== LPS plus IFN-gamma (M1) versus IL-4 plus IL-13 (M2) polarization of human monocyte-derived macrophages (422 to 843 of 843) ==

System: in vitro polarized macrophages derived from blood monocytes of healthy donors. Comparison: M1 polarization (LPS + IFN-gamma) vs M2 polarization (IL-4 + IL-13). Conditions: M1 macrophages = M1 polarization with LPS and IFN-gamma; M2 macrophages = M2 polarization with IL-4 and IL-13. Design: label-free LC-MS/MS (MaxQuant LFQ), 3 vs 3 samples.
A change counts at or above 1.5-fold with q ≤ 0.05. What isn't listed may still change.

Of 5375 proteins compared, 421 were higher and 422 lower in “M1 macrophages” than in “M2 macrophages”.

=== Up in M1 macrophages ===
symbol	protein	fold	consistent_replicates
UGDH	UDP-glucose 6-dehydrogenase	2.7-fold	3/3
LRRC8C	Volume-regulated anion channel subunit LRRC8C	2.7-fold	3/3
CKB	Creatine kinase B-type	2.7-fold	3/3
PNPT1	Polyribonucleotide nucleotidyltransferase 1, mitochondrial	2.7-fold	3/3
ALDH1A2	Retinal dehydrogenase 2	2.6-fold	3/3
SERPINB9	Serpin B9	2.6-fold	3/3
COG6	Conserved oligomeric Golgi complex subunit 6	2.6-fold	3/3
AKR1C3	Aldo-keto reductase family 1 member C3	2.6-fold	2/2
HK3	Hexokinase-3	2.6-fold	3/3
CMTR1	Cap-specific mRNA (nucleoside-2'-O-)-methyltransferase 1	2.6-fold	3/3
TAPBP	Tapasin	2.6-fold	3/3
HLA-A	HLA class I histocompatibility antigen, A alpha chain	2.6-fold	3/3
CELF1	CUGBP Elav-like family member 1	2.6-fold	3/3
DCP1A	mRNA-decapping enzyme 1A	2.6-fold	3/3
ENPP4	Bis(5'-adenosyl)-triphosphatase ENPP4	2.5-fold	3/3
STOM	Stomatin	2.5-fold	3/3
GSN	Gelsolin	2.5-fold	3/3
SLC1A3	Excitatory amino acid transporter 1	2.5-fold	3/3
B4GALT1	Beta-1,4-galactosyltransferase 1	2.5-fold	3/3
RAB34	Ras-related protein Rab-34	2.5-fold	3/3
CRYBG1	Beta/gamma crystallin domain-containing protein 1	2.5-fold	3/3
RCN1	Reticulocalbin-1	2.5-fold	3/3
MYOF	Myoferlin	2.5-fold	3/3
GK/GK3	Glycerol kinase	2.5-fold	3/3
ZNRF2	E3 ubiquitin-protein ligase ZNRF2	2.5-fold	3/3
MICALL1	MICAL-like protein 1	2.4-fold	3/3
HLA-C	HLA class I histocompatibility antigen, C alpha chain	2.4-fold	3/3
CDC42SE2	CDC42 small effector protein 2	2.4-fold	3/3
TRIM22	E3 ubiquitin-protein ligase TRIM22	2.4-fold	3/3
RELB	Transcription factor RelB	2.4-fold	3/3
PTPN1	Tyrosine-protein phosphatase non-receptor type 1	2.4-fold	3/3
VSIR	V-type immunoglobulin domain-containing suppressor of T-cell activation	2.4-fold	3/3
VMP1	Vacuole membrane protein 1	2.4-fold	3/3
SAMSN1	SAM domain-containing protein SAMSN-1	2.4-fold	3/3
TXN	Thioredoxin	2.4-fold	3/3
ICAM1	Intercellular adhesion molecule 1	2.4-fold	3/3
STING1	Stimulator of interferon genes protein	2.4-fold	3/3
HLA-B	HLA class I histocompatibility antigen, B alpha chain	2.3-fold	3/3
TNKS1BP1	182 kDa tankyrase-1-binding protein	2.3-fold	3/3
CDA	Cytidine deaminase	2.3-fold	3/3
ACSL4	Long-chain-fatty-acid--CoA ligase 4	2.3-fold	3/3
GLS	Glutaminase kidney isoform, mitochondrial	2.3-fold	3/3
TNFAIP2	Tumor necrosis factor alpha-induced protein 2	2.3-fold	3/3
FAM107B	Protein FAM107B	2.3-fold	3/3
STBD1	Starch-binding domain-containing protein 1	2.3-fold	3/3
CLIC4	Chloride intracellular channel protein 4	2.3-fold	3/3
EML4	Echinoderm microtubule-associated protein-like 4	2.3-fold	3/3
PLEKHO1	Pleckstrin homology domain-containing family O member 1	2.3-fold	3/3
XRN1	5'-3' exoribonuclease 1	2.2-fold	3/3
USP25	Ubiquitin carboxyl-terminal hydrolase 25	2.2-fold	3/3
DLGAP4	Disks large-associated protein 4	2.2-fold	3/3
TRIP10	Cdc42-interacting protein 4	2.2-fold	3/3
CHMP5	Charged multivesicular body protein 5	2.2-fold	3/3
CCRL2	C-C chemokine receptor-like 2	2.2-fold	3/3
CASP7	Caspase-7	2.2-fold	3/3
OSCAR	Osteoclast-associated immunoglobulin-like receptor	2.2-fold	3/3
SHKBP1	SH3KBP1-binding protein 1	2.2-fold	3/3
PSTPIP2	Proline-serine-threonine phosphatase-interacting protein 2	2.2-fold	3/3
LYSMD2	LysM and putative peptidoglycan-binding domain-containing protein 2	2.2-fold	3/3
ADGRE5	Adhesion G protein-coupled receptor E5	2.2-fold	3/3
TANK	TRAF family member-associated NF-kappa-B activator	2.2-fold	3/3
CYP2S1	Cytochrome P450 2S1	2.1-fold	3/3
TRMT1L	tRNA (guanine(27)-N(2))-dimethyltransferase	2.1-fold	3/3
PALM2AKAP2	PALM2-AKAP2 fusion protein	2.1-fold	3/3
ZC3HAV1	Zinc finger CCCH-type antiviral protein 1	2.1-fold	3/3
PPP1R11	E3 ubiquitin-protein ligase PPP1R11	2.1-fold	3/3
SQOR	Sulfide:quinone oxidoreductase, mitochondrial	2.1-fold	3/3
KMO	Kynurenine 3-monooxygenase	2.1-fold	3/3
SMCHD1	Structural maintenance of chromosomes flexible hinge domain-containing protein 1	2.1-fold	3/3
ATP2B4	Plasma membrane calcium-transporting ATPase 4	2.1-fold	3/3
UBQLN2	Ubiquilin-2	2.1-fold	3/3
KEAP1	Kelch-like ECH-associated protein 1	2.1-fold	3/3
BAK1	Bcl-2 homologous antagonist/killer	2.1-fold	3/3
CYB5A	Cytochrome b5	2.1-fold	3/3
SLC30A1	Proton-coupled zinc antiporter SLC30A1	2.1-fold	3/3
DIAPH1	Protein diaphanous homolog 1	2.1-fold	3/3
GPCPD1	Glycerophosphocholine phosphodiesterase GPCPD1	2.1-fold	3/3
RAB29	Ras-related protein Rab-7L1	2.1-fold	3/3
CMAS	N-acylneuraminate cytidylyltransferase	2.1-fold	3/3
CD300LF	CMRF35-like molecule 1	2-fold	3/3
ZBTB7A	Zinc finger and BTB domain-containing protein 7A	2-fold	3/3
MTHFD2	Bifunctional methylenetetrahydrofolate dehydrogenase/cyclohydrolase, mitochondrial	2-fold	3/3
SLC25A40	Mitochondrial glutathione transporter SLC25A40	2-fold	3/3
PTPN7	Tyrosine-protein phosphatase non-receptor type 7	2-fold	3/3
EDC3	Enhancer of mRNA-decapping protein 3	2-fold	3/3
ZDHHC5	Palmitoyltransferase ZDHHC5	2-fold	3/3
MGST1	Microsomal glutathione S-transferase 1	2-fold	3/3
CES1	Liver carboxylesterase 1	2-fold	3/3
LAP3	Cytosol aminopeptidase	2-fold	3/3
GPD2	Glycerol-3-phosphate dehydrogenase, mitochondrial	2-fold	3/3
MNDA	Myeloid cell nuclear differentiation antigen	2-fold	3/3
MAP4K4	Mitogen-activated protein kinase kinase kinase kinase 4	2-fold	3/3
PPP1R3D	Protein phosphatase 1 regulatory subunit 3D	2-fold	3/3
LMNB1	Lamin-B1	2-fold	3/3
FXR2	RNA-binding protein FXR2	2-fold	3/3
ACTN1	Alpha-actinin-1	2-fold	3/3
ISOC1	Isochorismatase domain-containing protein 1	2-fold	3/3
SLAMF1	Signaling lymphocytic activation molecule	2-fold	3/3
ALDH2	Aldehyde dehydrogenase, mitochondrial	2-fold	3/3
TRIM21	E3 ubiquitin-protein ligase TRIM21	2-fold	3/3
PSME2	Proteasome activator complex subunit 2	2-fold	3/3
NADK	NAD kinase	2-fold	3/3
CA2	Carbonic anhydrase 2	2-fold	3/3
MMAA	Methylmalonic aciduria type A protein, mitochondrial	2-fold	3/3
ATP1B3	Sodium/potassium-transporting ATPase subunit beta-3	2-fold	3/3
FIP1L1	Pre-mRNA 3'-end-processing factor FIP1	1.9-fold	3/3
DCK	Deoxycytidine kinase	1.9-fold	3/3
NMI	N-myc-interactor	1.9-fold	3/3
RFTN1	Raftlin	1.9-fold	3/3
GTPBP1	GTP-binding protein 1	1.9-fold	3/3
LRCH1	Leucine-rich repeat and calponin homology domain-containing protein 1	1.9-fold	3/3
MORC3	MORC family CW-type zinc finger protein 3	1.9-fold	3/3
STAT6	Signal transducer and activator of transcription 6	1.9-fold	3/3
PSEN1	Presenilin-1	1.9-fold	3/3
GBA1	Lysosomal acid glucosylceramidase	1.9-fold	3/3
RIPK3	Receptor-interacting serine/threonine-protein kinase 3	1.9-fold	3/3
FKBP5	Peptidyl-prolyl cis-trans isomerase FKBP5	1.9-fold	3/3
TRABD	TraB domain-containing protein	1.9-fold	3/3
RMDN3	Regulator of microtubule dynamics protein 3	1.9-fold	3/3
AMFR	E3 ubiquitin-protein ligase AMFR	1.9-fold	3/3
CUL1	Cullin-1	1.9-fold	3/3
TMEM38B	Trimeric intracellular cation channel type B	1.9-fold	3/3
TMEM165	Putative divalent cation/proton antiporter TMEM165	1.9-fold	3/3
PNPLA6	Patatin-like phospholipase domain-containing protein 6	1.9-fold	3/3
POGLUT3	Protein O-glucosyltransferase 3	1.9-fold	3/3
ACSL1	Long-chain-fatty-acid--CoA ligase 1	1.9-fold	3/3
SCRN1	Secernin-1	1.9-fold	3/3
RAP2C	Ras-related protein Rap-2c	1.9-fold	3/3
CASP10	Caspase-10	1.8-fold	3/3
AKAP13	A-kinase anchor protein 13	1.8-fold	3/3
ABCD1	ATP-binding cassette sub-family D member 1	1.8-fold	3/3
SPR	Sepiapterin reductase	1.8-fold	3/3
IFI35	Interferon-induced 35 kDa protein	1.8-fold	3/3
CBR3	Carbonyl reductase [NADPH] 3	1.8-fold	3/3
TOMM40	Mitochondrial import receptor subunit TOM40 homolog	1.8-fold	3/3
MYO1G	Unconventional myosin-Ig	1.8-fold	3/3
PSMB10	Proteasome subunit beta type-10	1.8-fold	3/3
LPCAT2	Lysophosphatidylcholine acyltransferase 2	1.8-fold	3/3
RAB13	Ras-related protein Rab-13	1.8-fold	3/3
CYRIA	CYFIP-related Rac1 interactor A	1.8-fold	3/3
ARID1A	AT-rich interactive domain-containing protein 1A	1.8-fold	3/3
DNAJC1	DnaJ homolog subfamily C member 1	1.8-fold	3/3
GTF2B	Transcription initiation factor IIB	1.8-fold	3/3
NUMB	Protein numb homolog	1.8-fold	3/3
NBN	Nibrin	1.8-fold	3/3
LAT2	Linker for activation of T-cells family member 2	1.8-fold	3/3
CCDC71L	Coiled-coil domain-containing protein 71L	1.8-fold	3/3
CAMK1	Calcium/calmodulin-dependent protein kinase type 1	1.8-fold	3/3
DNAJA1	DnaJ homolog subfamily A member 1	1.8-fold	3/3
AGTRAP	Type-1 angiotensin II receptor-associated protein	1.8-fold	3/3
CASP8	Caspase-8	1.8-fold	3/3
CSTF1	Cleavage stimulation factor subunit 1	1.8-fold	3/3
MMP14	Matrix metalloproteinase-14	1.8-fold	3/3
CYCS	Cytochrome c	1.7-fold	3/3
PPP1R18	Phostensin	1.7-fold	3/3
UCHL1	Ubiquitin carboxyl-terminal hydrolase isozyme L1	1.7-fold	3/3
TAGLN2	Transgelin-2	1.7-fold	3/3
TUBB6	Tubulin beta-6 chain	1.7-fold	3/3
DOCK8	Dedicator of cytokinesis protein 8	1.7-fold	3/3
VASP	Vasodilator-stimulated phosphoprotein	1.7-fold	3/3
USP15	Ubiquitin carboxyl-terminal hydrolase 15	1.7-fold	3/3
TLR8	Toll-like receptor 8	1.7-fold	3/3
RHOC	Rho-related GTP-binding protein RhoC	1.7-fold	3/3
PPIF	Peptidyl-prolyl cis-trans isomerase F, mitochondrial	1.7-fold	3/3
PLEK	Pleckstrin	1.7-fold	3/3
PFKP	ATP-dependent 6-phosphofructokinase, platelet type	1.7-fold	3/3
PSMB9	Proteasome subunit beta type-9	1.7-fold	3/3
SARNP	SAP domain-containing ribonucleoprotein	1.7-fold	3/3
BCL2L13	Bcl-2-like protein 13	1.7-fold	3/3
TSFM	Elongation factor Ts, mitochondrial	1.7-fold	3/3
GOLGA4	Golgin subfamily A member 4	1.7-fold	3/3
NUFIP2	FMR1-interacting protein NUFIP2	1.7-fold	3/3
CNP	2',3'-cyclic-nucleotide 3'-phosphodiesterase	1.7-fold	3/3
TFRC	Transferrin receptor protein 1	1.7-fold	3/3
MINK1	Misshapen-like kinase 1	1.7-fold	3/3
LRCH4	Leucine-rich repeat and calponin homology domain-containing protein 4	1.7-fold	3/3
RELA	RELA protein	1.7-fold	3/3
GLRX	Glutaredoxin-1	1.7-fold	3/3
RNF213	E3 ubiquitin-protein ligase RNF213	1.7-fold	3/3
DTX3L	E3 ubiquitin-protein ligase DTX3L	1.7-fold	3/3
OTUD4	OTU domain-containing protein 4	1.7-fold	3/3
PIK3AP1	Phosphoinositide 3-kinase adapter protein 1	1.7-fold	3/3
IL18	Interleukin-18	1.7-fold	3/3
NFKBIE	NF-kappa-B inhibitor epsilon	1.7-fold	3/3
ADAR	Double-stranded RNA-specific adenosine deaminase	1.6-fold	3/3
OGFR	Opioid growth factor receptor	1.6-fold	3/3
SRRM2	Serine/arginine repetitive matrix protein 2	1.6-fold	3/3
TYMP	Thymidine phosphorylase	1.6-fold	3/3
SEC24A	Protein transport protein Sec24A	1.6-fold	3/3
ITGAL	Integrin alpha-L	1.6-fold	3/3
MT-CO2	Cytochrome c oxidase subunit 2	1.6-fold	3/3
SMARCA5	SWI/SNF-related matrix-associated actin-dependent regulator of chromatin subfamily A member 5	1.6-fold	3/3
GLIPR2	Golgi-associated plant pathogenesis-related protein 1	1.6-fold	3/3
SH3BP1	SH3 domain-binding protein 1	1.6-fold	3/3
ACAA1	3-ketoacyl-CoA thiolase, peroxisomal	1.6-fold	3/3
CDV3	Protein CDV3 homolog	1.6-fold	3/3
SRC	Proto-oncogene tyrosine-protein kinase Src	1.6-fold	3/3
ABCC1	Multidrug resistance-associated protein 1	1.6-fold	3/3
ADSS2	Adenylosuccinate synthetase isozyme 2	1.6-fold	3/3
NFKB1	Nuclear factor NF-kappa-B p105 subunit	1.6-fold	3/3
TST	Thiosulfate sulfurtransferase	1.6-fold	3/3
CLIP1	CAP-Gly domain-containing linker protein 1	1.6-fold	3/3
GRIPAP1	GRIP1-associated protein 1	1.6-fold	3/3
MGAT2	Alpha-1,6-mannosyl-glycoprotein 2-beta-N-acetylglucosaminyltransferase	1.6-fold	3/3
EVI2B	Protein EVI2B	1.5-fold	3/3
CRIP1	Cysteine-rich protein 1	1.5-fold	3/3
MYCBP	c-Myc-binding protein	1.5-fold	3/3
AGK	Acylglycerol kinase, mitochondrial	1.5-fold	3/3
FHOD1	FH1/FH2 domain-containing protein 1	1.5-fold	3/3
SUPT5H	Transcription elongation factor SPT5	1.5-fold	3/3
GCA	Grancalcin	1.5-fold	3/3
CD44	CD44 antigen	1.5-fold	3/3
RANGAP1	Ran GTPase-activating protein 1	1.5-fold	3/3
ENSA	Alpha-endosulfine	1.5-fold	3/3
ACTN4	Alpha-actinin-4	1.5-fold	3/3
PAPSS1	Bifunctional 3'-phosphoadenosine 5'-phosphosulfate synthase 1	1.5-fold	3/3

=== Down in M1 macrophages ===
gene_name	protein_name	fold	consistent_replicates
TMBIM6	Bax inhibitor 1	2.5-fold	3/3
PFKM	ATP-dependent 6-phosphofructokinase, muscle type	2.5-fold	3/3
DIMT1	Dimethyladenosine transferase	2.5-fold	3/3
CD53	Leukocyte surface antigen CD53	2.5-fold	3/3
MTMR10	Myotubularin-related protein 10	2.5-fold	3/3
ABHD6	Monoacylglycerol lipase ABHD6	2.5-fold	3/3
ANXA4	Annexin A4	2.5-fold	3/3
RAP2B	Ras-related protein Rap-2b	2.5-fold	3/3
WDR81	WD repeat-containing protein 81	2.5-fold	3/3
ARSA	Arylsulfatase A	2.5-fold	3/3
FAH	Fumarylacetoacetase	2.5-fold	3/3
PSAP	Prosaposin	2.5-fold	3/3
ALDH1A1	Aldehyde dehydrogenase 1A1	2.4-fold	3/3
KIAA0930	Uncharacterized protein KIAA0930	2.4-fold	3/3
CD9	CD9 antigen	2.4-fold	3/3
ASRGL1	Isoaspartyl peptidase/L-asparaginase	2.4-fold	3/3
AP2S1	AP-2 complex subunit sigma	2.4-fold	3/3
GPR137B	Integral membrane protein GPR137B	2.4-fold	3/3
NENF	Neudesin	2.4-fold	3/3
ELP3	Elongator complex protein 3	2.4-fold	3/3
STUB1	E3 ubiquitin-protein ligase CHIP	2.4-fold	3/3
RENBP	N-acylglucosamine 2-epimerase	2.4-fold	3/3
GALE	UDP-glucose 4-epimerase	2.4-fold	3/3
PLOD1	Procollagen-lysine,2-oxoglutarate 5-dioxygenase 1	2.4-fold	3/3
ZNF30	Zinc finger protein 30	2.4-fold	3/3
DYSF	Dysferlin	2.4-fold	3/3
ABHD17B	Alpha/beta hydrolase domain-containing protein 17B	2.3-fold	3/3
PACS2	Phosphofurin acidic cluster sorting protein 2	2.3-fold	3/3
RASAL1	RasGAP-activating-like protein 1	2.3-fold	3/3
MANBA	Beta-mannosidase	2.3-fold	3/3
SIGLEC7	Sialic acid-binding Ig-like lectin 7	2.3-fold	3/3
GM2A	Ganglioside GM2 activator	2.3-fold	3/3
FLCN	Folliculin	2.3-fold	3/3
SPTBN1	Spectrin beta chain, non-erythrocytic 1	2.3-fold	3/3
TIMM8B	Mitochondrial import inner membrane translocase subunit Tim8 B	2.3-fold	3/3
NAGLU	Alpha-N-acetylglucosaminidase	2.3-fold	3/3
WDR91	WD repeat-containing protein 91	2.3-fold	3/3
SELENOH	Selenoprotein H	2.3-fold	3/3
COMMD6	COMM domain-containing protein 6	2.2-fold	3/3
GSDME	Gasdermin-E	2.2-fold	3/3
HAVCR2	Hepatitis A virus cellular receptor 2	2.2-fold	3/3
CALU	Calumenin	2.2-fold	3/3
TCF25	Ribosome quality control complex subunit TCF25	2.2-fold	3/3
MIF4GD	MIF4G domain-containing protein	2.2-fold	3/3
NUDT16	U8 snoRNA-decapping enzyme	2.2-fold	3/3
ADI1	Acireductone dioxygenase	2.2-fold	3/3
CLCN5	H(+)/Cl(-) exchange transporter 5	2.2-fold	3/3
CD99	CD99 antigen	2.2-fold	3/3
LRRC25	Leucine-rich repeat-containing protein 25	2.1-fold	3/3
APOE	Apolipoprotein E	2.1-fold	3/3
GRN	Progranulin	2.1-fold	3/3
SNX8	Sorting nexin-8	2.1-fold	3/3
SNX3	Sorting nexin-3	2.1-fold	3/3
TMT1A	Thiol S-methyltransferase TMT1A	2.1-fold	3/3
FCHO2	F-BAR domain only protein 2	2.1-fold	3/3
MSR1	Macrophage scavenger receptor types I and II	2.1-fold	3/3
GHDC	GH3 domain-containing protein	2.1-fold	3/3
PALLD	Palladin	2.1-fold	3/3
ALDH3B1	Aldehyde dehydrogenase family 3 member B1	2.1-fold	3/3
TBC1D17	TBC1 domain family member 17	2.1-fold	3/3
LGALS3	Galectin-3	2.1-fold	3/3
PIK3R1	Phosphatidylinositol 3-kinase regulatory subunit alpha	2.1-fold	3/3
SEMA4A	Semaphorin-4A	2.1-fold	3/3
IREB2	Iron-responsive element-binding protein 2	2.1-fold	3/3
MYO5A	Unconventional myosin-Va	2.1-fold	3/3
STX3	Syntaxin-3	2.1-fold	3/3
NAGA	Alpha-N-acetylgalactosaminidase	2.1-fold	3/3
CHID1	Chitinase domain-containing protein 1	2.1-fold	3/3
PCYOX1	Prenylcysteine oxidase 1	2.1-fold	3/3
OSBPL1A	Oxysterol-binding protein-related protein 1	2-fold	3/3
ITGAX	Integrin alpha-X	2-fold	3/3
CARD9	Caspase recruitment domain-containing protein 9	2-fold	3/3
LAMP2	Lysosome-associated membrane glycoprotein 2	2-fold	3/3
GLB1	Beta-galactosidase	2-fold	3/3
SORD	Sorbitol dehydrogenase	2-fold	3/3
DPP7	Dipeptidyl peptidase 2	2-fold	3/3
RASSF2	Ras association domain-containing protein 2	2-fold	3/3
PRPF38B	Pre-mRNA-splicing factor 38B	2-fold	3/3
FADS1	Acyl-CoA (8-3)-desaturase	2-fold	3/3
SDCBP	Syntenin-1	2-fold	3/3
PDPK1/PDPK2P	3-phosphoinositide-dependent protein kinase 1	2-fold	3/3
APBB1IP	Amyloid beta A4 precursor protein-binding family B member 1-interacting protein	2-fold	3/3
GATD1	Glutamine amidotransferase-like class 1 domain-containing protein 1	2-fold	3/3
CAPN7	Calpain-7	2-fold	3/3
VAT1	Synaptic vesicle membrane protein VAT-1 homolog	2-fold	3/3
CTSD	Cathepsin D	2-fold	3/3
BMP2K	BMP-2-inducible protein kinase	2-fold	3/3
ATP6V0A1	V-type proton ATPase 116 kDa subunit a 1	2-fold	3/3
DEF6	Differentially expressed in FDCP 6 homolog	2-fold	3/3
TGOLN2	Trans-Golgi network integral membrane protein 2	2-fold	3/3
MVB12A	Multivesicular body subunit 12A	2-fold	3/3
CD59	CD59 glycoprotein	2-fold	3/3
CD63	CD63 antigen	2-fold	3/3
CTSB	Cathepsin B	2-fold	3/3
RRP1B	Ribosomal RNA processing protein 1 homolog B	1.9-fold	3/3
PIK3CD	Phosphatidylinositol 4,5-bisphosphate 3-kinase catalytic subunit delta isoform	1.9-fold	3/3
TOLLIP	Toll-interacting protein	1.9-fold	3/3
UBE2G2	Ubiquitin-conjugating enzyme E2 G2	1.9-fold	3/3
PABPC4	Polyadenylate-binding protein 4	1.9-fold	3/3
ATP6AP2	Renin receptor	1.9-fold	3/3
FECH	Ferrochelatase, mitochondrial	1.9-fold	3/3
LRPAP1	Alpha-2-macroglobulin receptor-associated protein	1.9-fold	3/3
UBL5	Ubiquitin-like protein 5	1.9-fold	3/3
TPP1	Tripeptidyl-peptidase 1	1.9-fold	3/3
PPP3CB	Serine/threonine-protein phosphatase 2B catalytic subunit beta isoform	1.9-fold	3/3
UROD	Uroporphyrinogen decarboxylase	1.9-fold	3/3
HOMER3	Homer protein homolog 3	1.9-fold	3/3
HNMT	Histamine N-methyltransferase	1.9-fold	3/3
OSBPL3	Oxysterol-binding protein-related protein 3	1.9-fold	3/3
LAMP1	Lysosome-associated membrane glycoprotein 1	1.9-fold	3/3
DNAJB1	DnaJ homolog subfamily B member 1	1.9-fold	3/3
RASGRP4	RAS guanyl-releasing protein 4	1.9-fold	3/3
BROX	BRO1 domain-containing protein BROX	1.8-fold	3/3
PSMG2	Proteasome assembly chaperone 2	1.8-fold	3/3
CD99L2	CD99 antigen-like protein 2	1.8-fold	3/3
MICAL1	[F-actin]-monooxygenase MICAL1	1.8-fold	3/3
CASP6	Caspase-6	1.8-fold	3/3
SNX4	Sorting nexin-4	1.8-fold	3/3
AUP1	Lipid droplet-regulating VLDL assembly factor AUP1	1.8-fold	3/3
ADA	Adenosine deaminase	1.8-fold	3/3
TBXAS1	Thromboxane-A synthase	1.8-fold	3/3
TOR3A	Torsin-3A	1.8-fold	3/3
TRIM65	E3 ubiquitin-protein ligase TRIM65	1.8-fold	3/3
TPD52L2	Tumor protein D54	1.8-fold	3/3
SNX2	Sorting nexin-2	1.8-fold	3/3
CHMP3	Charged multivesicular body protein 3	1.8-fold	3/3
HSBP1	Heat shock factor-binding protein 1	1.8-fold	3/3
GBE1	1,4-alpha-glucan-branching enzyme	1.8-fold	3/3
MAT2A	S-adenosylmethionine synthase isoform type-2	1.8-fold	3/3
PPT1	Palmitoyl-protein thioesterase 1	1.8-fold	3/3
GNS	N-acetylglucosamine-6-sulfatase	1.8-fold	3/3
TBC1D2	TBC1 domain family member 2A	1.8-fold	3/3
PMVK	Phosphomevalonate kinase	1.8-fold	3/3
TMEM109	Voltage-gated monoatomic cation channel TMEM109	1.8-fold	3/3
CRYZ	Quinone oxidoreductase	1.8-fold	3/3
GALK2	N-acetylgalactosamine kinase	1.8-fold	3/3
ARHGAP4	Rho GTPase-activating protein 4	1.8-fold	3/3
ANPEP	Aminopeptidase N	1.8-fold	3/3
SPG21	Maspardin	1.8-fold	3/3
SASH3	SAM and SH3 domain-containing protein 3	1.8-fold	3/3
ADAM9	Disintegrin and metalloproteinase domain-containing protein 9	1.8-fold	3/3
AP2M1	AP-2 complex subunit mu	1.8-fold	3/3
GNAQ	Guanine nucleotide-binding protein G(q) subunit alpha	1.8-fold	3/3
ITGAM	Integrin alpha-M	1.8-fold	3/3
CHMP2A	Charged multivesicular body protein 2a	1.8-fold	3/3
RABEP1	Rab GTPase-binding effector protein 1	1.7-fold	3/3
GPNMB	Transmembrane glycoprotein NMB	1.7-fold	3/3
TMEM192	Transmembrane protein 192	1.7-fold	3/3
FKBP8	Peptidyl-prolyl cis-trans isomerase FKBP8	1.7-fold	3/3
KRAS	GTPase KRas	1.7-fold	3/3
COMMD9	COMM domain-containing protein 9	1.7-fold	3/3
IQGAP2	Ras GTPase-activating-like protein IQGAP2	1.7-fold	3/3
GHITM	Growth hormone-inducible transmembrane protein	1.7-fold	3/3
SUMF1	Formylglycine-generating enzyme	1.7-fold	3/3
QDPR	Dihydropteridine reductase	1.7-fold	3/3
NPC1	NPC intracellular cholesterol transporter 1	1.7-fold	3/3
RAB5C	Ras-related protein Rab-5C	1.7-fold	3/3
PRXL2B	Prostamide/prostaglandin F synthase	1.7-fold	3/3
DDX18	ATP-dependent RNA helicase DDX18	1.7-fold	3/3
SCAMP1	Secretory carrier-associated membrane protein 1	1.7-fold	3/3
PEPD	Xaa-Pro dipeptidase	1.7-fold	3/3
GLUL	Glutamine synthetase	1.7-fold	3/3
PYGL	Glycogen phosphorylase, liver form	1.7-fold	3/3
P2RX4	P2X purinoceptor 4	1.7-fold	3/3
AP1B1	AP-1 complex subunit beta-1	1.7-fold	3/3
RAB32	Ras-related protein Rab-32	1.7-fold	3/3
NPC2	NPC intracellular cholesterol transporter 2	1.7-fold	3/3
SWAP70	Switch-associated protein 70	1.7-fold	3/3
QKI	KH domain-containing RNA-binding protein QKI	1.7-fold	3/3
TMEM30A	Cell cycle control protein 50A	1.6-fold	3/3
SNX5	Sorting nexin-5	1.6-fold	3/3
ERLIN2	Erlin-2	1.6-fold	3/3
FIS1	Mitochondrial fission 1 protein	1.6-fold	3/3
DOCK7	Dedicator of cytokinesis protein 7	1.6-fold	3/3
SNX12	Sorting nexin-12	1.6-fold	3/3
TBC1D9B	TBC1 domain family member 9B	1.6-fold	3/3
SNAP29	Synaptosomal-associated protein 29	1.6-fold	3/3
EPHX1	Epoxide hydrolase 1	1.6-fold	3/3
PTGS1	Prostaglandin G/H synthase 1	1.6-fold	3/3
PPP1R21	Protein phosphatase 1 regulatory subunit 21	1.6-fold	3/3
APIP	Methylthioribulose-1-phosphate dehydratase	1.6-fold	3/3
ASAH1	Acid ceramidase	1.6-fold	3/3
ANO6	Anoctamin-6	1.6-fold	3/3
MYO9B	Unconventional myosin-IXb	1.6-fold	3/3
SCAMP2	Secretory carrier-associated membrane protein 2	1.6-fold	3/3
GLG1	Golgi apparatus protein 1	1.6-fold	3/3
COMMD2	COMM domain-containing protein 2	1.6-fold	3/3
GLOD4	Glyoxalase domain-containing protein 4	1.6-fold	3/3
ITGB2	Integrin beta-2	1.6-fold	3/3
LIMS1	LIM and senescent cell antigen-like-containing domain protein 1	1.6-fold	3/3
IFI30	Gamma-interferon-inducible lysosomal thiol reductase	1.6-fold	3/3
SRP9	Signal recognition particle 9 kDa protein	1.6-fold	3/3
GLTP	Glycolipid transfer protein	1.6-fold	3/3
COLGALT1	Procollagen galactosyltransferase 1	1.6-fold	3/3
CLIC2	Chloride intracellular channel protein 2	1.5-fold	3/3
HSPH1	Heat shock protein 105 kDa	1.5-fold	3/3
DUSP23	Dual specificity protein phosphatase 23	1.5-fold	3/3
STX7	Syntaxin-7	1.5-fold	3/3
TIMM13	Mitochondrial import inner membrane translocase subunit Tim13	1.5-fold	3/3
PECAM1	Platelet endothelial cell adhesion molecule	1.5-fold	3/3
RAC1/RAC3	Ras-related C3 botulinum toxin substrate 1	1.5-fold	3/3
DSTN	Destrin	1.5-fold	3/3
MAN2B1	Lysosomal alpha-mannosidase	1.5-fold	3/3
DNAJC8	DnaJ homolog subfamily C member 8	1.5-fold	3/3
ARHGAP25	Rho GTPase-activating protein 25	1.5-fold	3/3
ARHGAP18	Rho GTPase-activating protein 18	1.5-fold	3/3